MIN6 insulinoma cell proteome after lean-mouse adipocyte vesicles (size-exclusion) versus vehicle

Mouse MIN6 beta-like cells were labelled with heavy arginine and lysine and exposed for 6 hours to extracellular vesicles from fat cells of lean chow-fed mice, purified by size-exclusion chromatography, or to PBS. Only the heavy-labelled proteins made by the MIN6 cells are compared, so vesicle-delivered proteins are excluded.

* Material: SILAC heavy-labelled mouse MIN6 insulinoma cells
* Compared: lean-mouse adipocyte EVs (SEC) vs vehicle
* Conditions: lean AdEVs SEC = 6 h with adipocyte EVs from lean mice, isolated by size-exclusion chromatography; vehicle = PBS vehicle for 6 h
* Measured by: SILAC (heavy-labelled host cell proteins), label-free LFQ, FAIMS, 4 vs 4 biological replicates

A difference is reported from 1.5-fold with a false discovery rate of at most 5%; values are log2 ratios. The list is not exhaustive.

Of 2746 proteins compared, 46 were higher and 37 lower in “lean AdEVs SEC” than in “vehicle”.

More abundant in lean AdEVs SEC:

| gene | name | log2 ratio | replicates agreeing |
| --- | --- | --- | --- |
| Eif5a/Eif5a2 | Eukaryotic translation initiation factor 5A-1 | +1.2 | 4/4 |
| Psmb3 | Proteasome subunit beta type-3 | +1.1 | 4/4 |
| Cks2 | Cyclin-dependent kinases regulatory subunit 2 | +1.1 | 4/4 |
| Syne1 | Nesprin-1 | +1.1 | 4/4 |
| Crk | Adapter molecule crk | +1.0 | 2/2 |
| Taok3 | Serine/threonine-protein kinase TAO3 | +1.0 | 4/4 |
| Tollip | Toll-interacting protein | +1.0 | 4/4 |
| Mt1 | Metallothionein-1 | +1.0 | 2/2 |
| Acat2 | Acetyl-CoA acetyltransferase, cytosolic | +1.0 | 4/4 |
| Gstm5 | Glutathione S-transferase Mu 5 | +1.0 | 4/4 |
| Map2 | Microtubule-associated protein 2 | +1.0 | 4/4 |
| Ubqln2 | Ubiquilin-2 | +0.9 | 4/4 |
| Pdlim5 | PDZ and LIM domain protein 5 | +0.9 | 4/4 |
| Hdhd2 | Haloacid dehalogenase-like hydrolase domain-containing protein 2 | +0.9 | 4/4 |
| Ptpn11 | Tyrosine-protein phosphatase non-receptor type 11 | +0.9 | 4/4 |
| Ddt | D-dopachrome decarboxylase | +0.9 | 4/4 |
| Pebp1 | Phosphatidylethanolamine-binding protein 1 | +0.8 | 4/4 |
| Plin2 | Perilipin-2 | +0.8 | 4/4 |
| Fabp5 | Fatty acid-binding protein 5 | +0.8 | 4/4 |
| Grhpr | Glyoxylate reductase/hydroxypyruvate reductase | +0.8 | 4/4 |
| Glo1 | Lactoylglutathione lyase | +0.8 | 4/4 |
| Lactb2 | Endoribonuclease LACTB2 | +0.8 | 4/4 |
| Cryz | Quinone oxidoreductase | +0.7 | 4/4 |
| Zpr1 | Zinc finger protein ZPR1 | +0.7 | 4/4 |
| Mprip | Myosin phosphatase Rho-interacting protein | +0.7 | 4/4 |
| Nbea | Neurobeachin | +0.7 | 4/4 |
| Pgd | 6-phosphogluconate dehydrogenase, decarboxylating | +0.7 | 4/4 |
| Mdh1 | Malate dehydrogenase, cytoplasmic | +0.7 | 4/4 |
| Nup153 | Nuclear pore complex protein Nup153 | +0.7 | 4/4 |
| Park7 | Parkinson disease protein 7 homolog | +0.7 | 4/4 |
| Thop1 | Thimet oligopeptidase | +0.7 | 4/4 |
| Scfd1 | Sec1 family domain-containing protein 1 | +0.7 | 4/4 |
| Glod4 | Glyoxalase domain-containing protein 4 | +0.7 | 4/4 |
| Taldo1 | Transaldolase | +0.7 | 4/4 |
| Pitpna | Phosphatidylinositol transfer protein alpha isoform | +0.7 | 4/4 |
| Psmc1 | 26S proteasome regulatory subunit 4 | +0.6 | 4/4 |
| Pls3 | Plastin-3 | +0.6 | 4/4 |
| Bag6 | Large proline-rich protein BAG6 | +0.6 | 4/4 |
| Stxbp1 | Syntaxin-binding protein 1 | +0.6 | 4/4 |
| Plaa | Phospholipase A-2-activating protein | +0.6 | 4/4 |
| Rab7a | Ras-related protein Rab-7a | +0.6 | 4/4 |
| Prdx6 | Peroxiredoxin-6 | +0.6 | 4/4 |
| Hgs | Hepatocyte growth factor-regulated tyrosine kinase substrate | +0.6 | 4/4 |
| Cox6b1 | Cytochrome c oxidase subunit 6B1 | +0.6 | 4/4 |
| Vcl | Vinculin | +0.6 | 4/4 |
| Gdi1 | Rab GDP dissociation inhibitor alpha | +0.6 | 4/4 |

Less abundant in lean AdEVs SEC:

| symbol | protein | log2 ratio | replicates agreeing |
| --- | --- | --- | --- |
| Rps7 | Small ribosomal subunit protein eS7 | -1.4 | 3/3 |
| Mmgt1 | ER membrane protein complex subunit 5 | -1.4 | 2/2 |
| Cycs | Cytochrome c, somatic | -1.3 | 4/4 |
| Rpl36a | Large ribosomal subunit protein eL42 | -1.3 | 3/3 |
| Rtn3 | Reticulon-3 | -1.1 | 4/4 |
| Ascc1 | Activating signal cointegrator 1 complex subunit 1 | -1.1 | 4/4 |
| Scg3 | Secretogranin-3 | -1.1 | 4/4 |
| H2az2/H2az1 | Histone H2A.V | -1.0 | 4/4 |
| Atp5me | ATP synthase F(0) complex subunit e, mitochondrial | -1.0 | 4/4 |
| Atg7 | Ubiquitin-like modifier-activating enzyme ATG7 | -1.0 | 3/3 |
| Dnajc3 | DnaJ homolog subfamily C member 3 | -1.0 | 4/4 |
| H1-3 | Histone H1.3 | -0.9 | 4/4 |
| Rps16 | Small ribosomal subunit protein uS9 | -0.9 | 4/4 |
| Ociad1 | OCIA domain-containing protein 1 | -0.9 | 4/4 |
| Tgoln1/Tgoln2 | Trans-Golgi network integral membrane protein 1 | -0.8 | 3/3 |
| Rpl14 | Large ribosomal subunit protein eL14 | -0.8 | 4/4 |
| Sfxn1 | Sideroflexin-1 | -0.8 | 4/4 |
| Golim4 | Golgi integral membrane protein 4 | -0.8 | 4/4 |
| Bpnt2 | Golgi-resident adenosine 3',5'-bisphosphate 3'-phosphatase | -0.8 | 4/4 |
| Rps2 | Small ribosomal subunit protein uS5 | -0.8 | 4/4 |
| Ogfod3 | 2-oxoglutarate and iron-dependent oxygenase domain-containing protein 3 | -0.7 | 4/4 |
| Rpl6 | Large ribosomal subunit protein eL6 | -0.7 | 4/4 |
| Cwc22 | Pre-mRNA-splicing factor CWC22 homolog | -0.7 | 4/4 |
| Fam3c | Protein FAM3C | -0.7 | 4/4 |
| Cisd2 | CDGSH iron-sulfur domain-containing protein 2 | -0.7 | 4/4 |
| Sil1 | Nucleotide exchange factor SIL1 | -0.7 | 3/3 |
| Ptms | Parathymosin | -0.6 | 3/3 |
| Rpl19 | Large ribosomal subunit protein eL19 | -0.6 | 4/4 |
| Tmed7 | Transmembrane emp24 domain-containing protein 7 | -0.6 | 4/4 |
| Ppt1 | Palmitoyl-protein thioesterase 1 | -0.6 | 3/3 |
| Rab18 | Ras-related protein Rab-18 | -0.6 | 4/4 |
| Ptrh2 | Peptidyl-tRNA hydrolase 2, mitochondrial | -0.6 | 4/4 |
| Cip2a | Protein CIP2A | -0.6 | 3/3 |
| H2ac12/H2aj/H2ac15/… | Histone H2A type 1-H | -0.6 | 4/4 |
| Rpl23a | Large ribosomal subunit protein uL23 | -0.6 | 4/4 |
| Snrpd1 | Small nuclear ribonucleoprotein Sm D1 | -0.6 | 4/4 |
| Rps4x | Small ribosomal subunit protein eS4 | -0.6 | 4/4 |

Changes are modest. Syntaxin-binding protein 1, a regulator of insulin granule docking, and the phosphatase SHP2 (Ptpn11) rise, as do detoxifying enzymes such as glyoxalase-1 and glutathione S-transferase Mu 5, while several ribosomal proteins, histone H1.3 and secretogranin-3 fall.